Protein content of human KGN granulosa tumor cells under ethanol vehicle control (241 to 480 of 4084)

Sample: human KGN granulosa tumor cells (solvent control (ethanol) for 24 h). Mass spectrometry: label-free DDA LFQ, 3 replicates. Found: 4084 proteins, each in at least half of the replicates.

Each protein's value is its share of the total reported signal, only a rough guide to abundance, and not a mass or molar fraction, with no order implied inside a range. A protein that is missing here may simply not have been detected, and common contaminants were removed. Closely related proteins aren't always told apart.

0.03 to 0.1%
Gene,Protein name
A0A1W2PNV4,Actin-related protein 2/3 complex subunit 1A
AARS1,"Alanine--tRNA ligase, cytoplasmic"
ACADVL,"Very long-chain specific acyl-CoA dehydrogenase, mitochondrial"
ACTA2/ACTG2,"Actin, aortic smooth muscle"
ACTR2,Actin-related protein 2
ADH5,Alcohol dehydrogenase class-3
AHCY,Adenosylhomocysteinase
AK3,"GTP:AMP phosphotransferase AK3, mitochondrial"
ALDH18A1,Delta-1-pyrroline-5-carboxylate synthase
ANP32A,Acidic leucine-rich nuclear phosphoprotein 32 family member A
AP2B1,AP-2 complex subunit beta
APEX1,DNA repair nuclease/redox regulator APEX1
ARF4,ADP-ribosylation factor 4
ARPC1B,Actin-related protein 2/3 complex subunit 1B
ARPC2,Actin-related protein 2/3 complex subunit 2
ARPC4,Actin-related protein 2/3 complex subunit 4
ATIC,Bifunctional purine biosynthesis protein ATIC
ATL3,Atlastin-3
ATP1A1,Sodium/potassium-transporting ATPase subunit alpha-1
ATP2A2,Sarcoplasmic/endoplasmic reticulum calcium ATPase 2
BANF1,Barrier-to-autointegration factor
BASP1,Brain acid soluble protein 1
BCAT1,"Branched-chain-amino-acid aminotransferase, cytosolic"
CAPN1,Calpain-1 catalytic subunit
CAPNS1,Calpain small subunit 1
CAPZA1,F-actin-capping protein subunit alpha-1
CAPZB,"Capping protein (Actin filament) muscle Z-line, beta, isoform CRA_a"
CAV1,Caveolin-1
CAVIN1,Caveolae-associated protein 1
CBR1,Carbonyl reductase [NADPH] 1
CCT2,T-complex protein 1 subunit beta
CCT7,T-complex protein 1 subunit eta
CDC42,Cell division control protein 42 homolog
CEMIP,Cell migration-inducing and hyaluronan-binding protein
CLIC4,Chloride intracellular channel protein 4
COPB1,Coatomer subunit beta
COPB2,Coatomer subunit beta'
COPG1,Coatomer subunit gamma-1
CS,"Citrate synthase, mitochondrial"
CSE1L,Exportin-2
CSTB,Cystatin-B
CTNNA1,Catenin alpha-1
CTNND1,Catenin delta-1
CTSB,Cathepsin B
CYB5R3,NADH-cytochrome b5 reductase 3
DARS1,"Aspartate--tRNA ligase, cytoplasmic"
DBI,Acyl-CoA-binding protein
DBN1,Drebrin
DCTN1,Dynactin subunit 1
DDB1,DNA damage-binding protein 1
DDOST,Dolichyl-diphosphooligosaccharide--protein glycosyltransferase 48 kDa subunit
DDX39B,Spliceosome RNA helicase DDX39B
DDX3X,ATP-dependent RNA helicase DDX3X
DDX5,Probable ATP-dependent RNA helicase DDX5
DHX15,ATP-dependent RNA helicase DHX15
DSTN,Destrin
EEF1B2,Elongation factor 1-beta
EHD1,EH domain-containing protein 1
EIF2S3/EIF2S3B,Eukaryotic translation initiation factor 2 subunit 3
EIF3A,Eukaryotic translation initiation factor 3 subunit A
EIF4G1,Eukaryotic translation initiation factor 4 gamma 1
ENAH,Protein enabled homolog
EPHX1,Epoxide hydrolase 1
EPRS1,Bifunctional glutamate/proline--tRNA ligase
ESYT1,Extended synaptotagmin-1
FERMT2,Fermitin family homolog 2
FH,"Fumarate hydratase, mitochondrial"
FHL2,Four and a half LIM domains protein 2
FKBP10,Peptidyl-prolyl cis-trans isomerase FKBP10
FLOT1,Flotillin-1
FTH1,Ferritin heavy chain
FTL,Ferritin light chain
GARS1,Glycine--tRNA ligase
GART,Trifunctional purine biosynthetic protein adenosine-3
GBP1,Guanylate-binding protein 1
GCN1,Stalled ribosome sensor GCN1
GFPT1,Glutamine--fructose-6-phosphate aminotransferase [isomerizing] 1
GLO1,Lactoylglutathione lyase
GLS,"Glutaminase kidney isoform, mitochondrial"
GLUD1/GLUD2,"Glutamate dehydrogenase 1, mitochondrial"
GNG12,Guanine nucleotide-binding protein G(I)/G(S)/G(O) subunit gamma-12
GOT2,"Aspartate aminotransferase, mitochondrial"
GSN,Gelsolin
GSR,"Glutathione reductase, mitochondrial"
H2BC14/H2BC15/H2BC9/…,Histone H2B type 1-M
H3-7,Histone H3-7
HADHA,"Trifunctional enzyme subunit alpha, mitochondrial"
HDGF,Hepatoma-derived growth factor
HINT1,Adenosine 5'-monophosphoramidase HINT1
HK1,Hexokinase-1
HLA-B,"HLA class I histocompatibility antigen, B alpha chain"
HLA-C,"HLA class I histocompatibility antigen, C alpha chain"
HNRNPR,Heterogeneous nuclear ribonucleoprotein R
HNRNPUL2,Heterogeneous nuclear ribonucleoprotein U-like protein 2
HSPH1,Heat shock protein 105 kDa
IARS1,"Isoleucine--tRNA ligase, cytoplasmic"
IDH1,Isocitrate dehydrogenase [NADP] cytoplasmic
IGFBP7,Insulin-like growth factor-binding protein 7
ILF2,Interleukin enhancer-binding factor 2
IMMT,MICOS complex subunit MIC60
IMPDH2,Inosine-5'-monophosphate dehydrogenase 2
ITGA2,Integrin alpha-2
ITGA3,Integrin alpha-3
ITGAV,Integrin alpha-V
KHDRBS1,"KH domain-containing, RNA-binding, signal transduction-associated protein 1"
KIF5B,Kinesin-1 heavy chain
LAMA5,Laminin subunit alpha-5
LAMB1,Laminin subunit beta-1
LAMP1,Lysosome-associated membrane glycoprotein 1
LARS1,"Leucine--tRNA ligase, cytoplasmic"
LIMA1,LIM domain and actin-binding protein 1
LMAN1,Protein ERGIC-53
LMNB2,Lamin-B2
LPP,Lipoma-preferred partner
LRP1,Prolow-density lipoprotein receptor-related protein 1
LTA4H,Leukotriene A-4 hydrolase
MACF1,"Microtubule-actin cross-linking factor 1, isoforms 1/2/3/5"
MACROH2A1,Core histone macro-H2A.1
MAP1B,Microtubule-associated protein 1B
MAPRE1,Microtubule-associated protein RP/EB family member 1
MDH1,"Malate dehydrogenase, cytoplasmic"
MGARP,Protein MGARP
MOB4,MOB-like protein phocein
MTHFD1,"C-1-tetrahydrofolate synthase, cytoplasmic"
MYH10,Myosin-10
NAMPT,Nicotinamide phosphoribosyltransferase
NAP1L1,Nucleosome assembly protein 1-like 1
NCAM1,Neural cell adhesion molecule 1
NIBAN2,Protein Niban 2
NONO,Non-POU domain-containing octamer-binding protein
NPEPPS,Puromycin-sensitive aminopeptidase
NUCB1,Nucleobindin-1
NUMA1,Nuclear mitotic apparatus protein 1
NUTF2,Nuclear transport factor 2
OGDH,2-oxoglutarate dehydrogenase complex component E1
OLA1,Obg-like ATPase 1
P4HA1,Prolyl 4-hydroxylase subunit alpha-1
PA2G4,Proliferation-associated protein 2G4
PAK2,Serine/threonine-protein kinase PAK 2
PAPSS2,Bifunctional 3'-phosphoadenosine 5'-phosphosulfate synthase 2
PARP1,Poly [ADP-ribose] polymerase 1
PCBP2,Poly(rC)-binding protein 2
PDCD6IP,Programmed cell death 6-interacting protein
PDLIM7,PDZ and LIM domain protein 7
PHB1,Prohibitin 1
PHB2,Prohibitin-2
PHGDH,D-3-phosphoglycerate dehydrogenase
PLOD1,"Procollagen-lysine,2-oxoglutarate 5-dioxygenase 1"
PLOD2,"Procollagen-lysine,2-oxoglutarate 5-dioxygenase 2"
PPA1,Inorganic pyrophosphatase
PPP1CA,Serine/threonine-protein phosphatase PP1-alpha catalytic subunit
PRDX3,"Thioredoxin-dependent peroxide reductase, mitochondrial"
PRDX5,"Peroxiredoxin-5, mitochondrial"
PRMT1,Protein arginine N-methyltransferase 1
PRPF8,Pre-mRNA-processing-splicing factor 8
PSMA5,Proteasome subunit alpha type-5
PSMA6,Proteasome subunit alpha type-6
PSMA7,Proteasome subunit alpha type-7
PSMD1,26S proteasome non-ATPase regulatory subunit 1
PSMD11,26S proteasome non-ATPase regulatory subunit 11
PSMD2,26S proteasome non-ATPase regulatory subunit 2
PSME2,Proteasome activator complex subunit 2
PTGES3,Prostaglandin E synthase 3
PYGB,"Glycogen phosphorylase, brain form"
RAB10,Ras-related protein Rab-10
RAB11B/RAB11A,Ras-related protein Rab-11B
RAC1,Ras-related C3 botulinum toxin substrate 1
RANBP2,E3 SUMO-protein ligase RanBP2
RAP1B/RAP1BL,Ras-related protein Rap-1b
RARS1,"Arginine--tRNA ligase, cytoplasmic"
RBBP7,Histone-binding protein RBBP7
RDX,Radixin
RPL10,Large ribosomal subunit protein uL16
RPL11,Large ribosomal subunit protein uL5
RPL13,Large ribosomal subunit protein eL13
RPL15,Large ribosomal subunit protein eL15
RPL17,Large ribosomal subunit protein uL22
RPL18,Large ribosomal subunit protein eL18
RPL19,Large ribosomal subunit protein eL19
RPL23,Large ribosomal subunit protein uL14
RPL23A,Large ribosomal subunit protein uL23
RPL26,Large ribosomal subunit protein uL24
RPL27,Large ribosomal subunit protein eL27
RPL27A,Large ribosomal subunit protein uL15
RPL5,Large ribosomal subunit protein uL18
RPL8,Large ribosomal subunit protein uL2
RPLP1,Large ribosomal subunit protein P1
RPN2,Dolichyl-diphosphooligosaccharide--protein glycosyltransferase subunit 2
RPS10-NUDT3,RPS10-NUDT3 readthrough
RPS11,Small ribosomal subunit protein uS17
RPS12,Small ribosomal subunit protein eS12
RPS13,Small ribosomal subunit protein uS15
RPS14,Small ribosomal subunit protein uS11
RPS15A,Small ribosomal subunit protein uS8
RPS17,Small ribosomal subunit protein eS17
RPS18,Small ribosomal subunit protein uS13
RPS19,Small ribosomal subunit protein eS19
RPS20,Small ribosomal subunit protein uS10
RPS23,Small ribosomal subunit protein uS12
RPS25,Small ribosomal subunit protein eS25
RPS5,Small ribosomal subunit protein uS7
RPS6,Small ribosomal subunit protein eS6
RTN4,Reticulon-4
S100A10,Protein S100-A10
S100A11,Protein S100-A11
SCARB2,Lysosome membrane protein 2
SEC23A,Protein transport protein Sec23A
SEC24D,Protein transport protein Sec24D
SEC31A,Protein transport protein Sec31A
SEPTIN11,Septin-11
SERBP1,SERPINE1 mRNA-binding protein 1
SHMT2,"Serine hydroxymethyltransferase, mitochondrial"
SNRNP200,U5 small nuclear ribonucleoprotein 200 kDa helicase
SPARC,SPARC
SRSF1,Serine/arginine-rich splicing factor 1
SSB,Lupus La protein
STMN1,Stathmin
STRAP,Serine-threonine kinase receptor-associated protein
TARS1,"Threonine--tRNA ligase 1, cytoplasmic"
TES,Testin
TMED10,Transmembrane emp24 domain-containing protein 10
TPR,Nucleoprotein TPR
TRIM28,Transcription intermediary factor 1-beta
TUBB3,Tubulin beta-3 chain
TUBB6,Tubulin beta-6 chain
TUBB8,Tubulin beta-8 chain
UBA6,Ubiquitin-like modifier-activating enzyme 6
UGGT1,UDP-glucose:glycoprotein glucosyltransferase 1
USP5,Ubiquitin carboxyl-terminal hydrolase 5
USP9X,Ubiquitin carboxyl-terminal hydrolase 9X
UTRN,Utrophin
VAPA,Vesicle-associated membrane protein-associated protein A
VAT1,Synaptic vesicle membrane protein VAT-1 homolog
VDAC1,Non-selective voltage-gated ion channel VDAC1
VPS35,Vacuolar protein sorting-associated protein 35
XPO1,Exportin-1
XRCC5,X-ray repair cross-complementing protein 5
XRCC6,X-ray repair cross-complementing protein 6
YARS1,"Tyrosine--tRNA ligase, cytoplasmic"
YBX1,Y-box-binding protein 1